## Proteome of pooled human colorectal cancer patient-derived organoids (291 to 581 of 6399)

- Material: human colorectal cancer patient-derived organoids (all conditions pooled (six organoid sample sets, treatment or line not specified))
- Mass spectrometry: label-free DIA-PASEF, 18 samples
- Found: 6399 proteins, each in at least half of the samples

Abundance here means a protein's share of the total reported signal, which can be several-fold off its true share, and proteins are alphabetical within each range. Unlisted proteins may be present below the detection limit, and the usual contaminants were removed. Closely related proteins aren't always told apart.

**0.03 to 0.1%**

- ABCD3
- ACAA2
- ACAT2
- ACOT7
- ACTL6A
- ACTR3
- ADH5
- AIMP2
- AKR1C3
- ALDH1A1
- ALDH2
- ALDOA
- ALDOC
- ALYREF
- ANP32B
- ANXA11
- ANXA6
- APEX1
- API5
- APMAP
- ARF4
- ARL1
- ARPC1B
- ARPC2
- ASNS
- ATP5PB
- BCLAF1
- BLVRB
- CALM1/CALM2/CALM3
- CALU
- CAMK2D
- CAND1
- CAP1
- CAPN1
- CAPNS1
- CAPZA1
- CAPZA2
- CAPZB
- CARHSP1
- CAT
- CCT5
- CD9
- CDH1
- CHD2
- CHD4
- CKB
- CMPK1
- CNDP2
- CNN2
- COL4A1
- COPB1
- CRKL
- CSE1L
- CTNNA1
- CTNNB1
- CTNND1
- CTSB
- CTSC
- CYB5A
- CYB5R3
- DARS1
- DCXR
- DDX1
- DDX39B
- DDX5
- DENR
- DIAPH1
- DLAT
- DNM2
- DSG2
- DSP
- DSTN
- DYNC1H1
- ECI2
- EFHD2
- EFTUD2
- EIF3E
- EIF3G
- EIF3H
- EIF4E
- EPCAM
- EPPK1
- ESD
- ETFA
- ETFB
- FABP1
- FAF2
- FARSB
- FDPS
- FEN1
- FLNA
- GARS1
- GART
- GATD3
- GCN1
- GGH
- GLUD1
- GMDS
- GOT1
- GOT2
- GPX2
- GSN
- GSTK1
- GSTM3
- H2BC26
- HACD3
- HADH
- HADHA
- HDLBP
- HIBADH
- HINT1
- HMGN2
- HNRNPC
- HNRNPR
- HSD17B4
- HSP90AA2P
- HSPA4
- HSPB1
- IARS1
- IDH3B
- IDI1
- ILF2
- IPO5
- IPO7
- IQGAP1
- ITGB1
- ITPA
- KPNB1
- KRT20
- LARS1
- LDAH
- LGALS3BP
- LMAN1
- LMNB2
- LRRC59
- LSM4
- LSS
- LTA4H
- MACROH2A1
- MACROH2A2
- MANF
- MAPRE1
- MARCKS
- MOGS
- MRTO4
- MTPN
- MVP
- MYL6B
- NAA15
- NAMPT
- NANS
- NARS1
- NCL
- NDUFA13
- NDUFS2
- NDUFS8
- NIPSNAP1
- NONO
- NSDHL
- NUMA1
- OLA1
- OTUB1
- PAICS
- PAK2
- PARK7
- PARP1
- PCBD1
- PCBP1
- PCMT1
- PCNA
- PDXK
- PEPD
- PFKL
- PGAM1
- PICALM
- PITRM1
- PKP4
- PNP
- POF1B
- PON2
- PPA2
- PPP1CB
- PPP2CB
- PRDX4
- PREP
- PRKDC
- PRMT1
- PRP4K
- PRPF19
- PSAT1
- PSMA1
- PSMA5
- PSMB5
- PSMC6
- PSMD13
- PSMD2
- PSMD3
- PSME1
- PYGL
- QARS1
- RAB11B
- RAB2A
- RACK1
- RAP1B
- RBMX
- RHOA
- RNH1
- RO60
- RPA3
- RPL11
- RPL13
- RPL14
- RPL19
- RPL22
- RPL23
- RPL26
- RPL37A
- RPL9
- RPS11
- RPS14
- RPS17
- RPS19
- RPS27A
- RPS27L
- RPS28
- RPS6KA3
- RPS7
- RRBP1
- RSL1D1
- RTN3
- S100A14
- SAR1A
- SBDS
- SCP2
- SEC23A
- SEC61B
- SET
- SF3B3
- SFN
- SFPQ
- SH3BGRL3
- SLC12A2
- SLC25A1
- SLC25A3
- SLC3A2
- SLIRP
- SMARCC2
- SNAP23
- SND1
- SNRNP200
- SNRPA1
- SORD
- SQOR
- SRI
- SRP14
- SRRM2
- SRSF1
- SRSF10
- STMN1
- STOML2
- STRAP
- SURF4
- TAF15
- TALDO1
- TCP1
- TECR
- TMED10
- TMPO
- TMSB4X
- TOMM22
- TPD52L2
- TPM3
- TRAP1
- TRIM28
- TSTD1
- TXNDC5
- U2AF1
- U2AF2
- UBE2I
- UGDH
- UQCRB
- UQCRC1
- VBP1
- VDAC3
- VIL1
- VKORC1L1
- VPS35
- WDR1
- XPO1
- YBX1
- YWHAH